**PF13_0326 (Cofilin/actin-depolymerizing factor homolog 2) in Plasmodium falciparum [Q8ID92]**

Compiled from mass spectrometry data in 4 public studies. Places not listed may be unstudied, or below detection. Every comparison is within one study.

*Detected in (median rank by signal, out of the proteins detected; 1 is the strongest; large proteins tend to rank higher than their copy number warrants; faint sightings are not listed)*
stage V gametocytes: no. 240 of 2300 (1 study)
ookinetes: no. 190 of 1400 (1 study)
gametocytes: no. 530 of 2400 (1 study)
cultured cells: no. 790 of 4100 (1 study)

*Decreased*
DPL deletion vs wild type, day 6 — Plasmodium falciparum IGP2 gametocytes in cultured human red blood cells — 2.5× (n=4)
DPL deletion vs wild type, day 9 — Plasmodium falciparum IGP2 gametocytes in cultured human red blood cells — 2.7× (n=4)
DPL deletion vs wild type, day 12 — Plasmodium falciparum IGP2 gametocytes in cultured human red blood cells — 3.5× (n=4)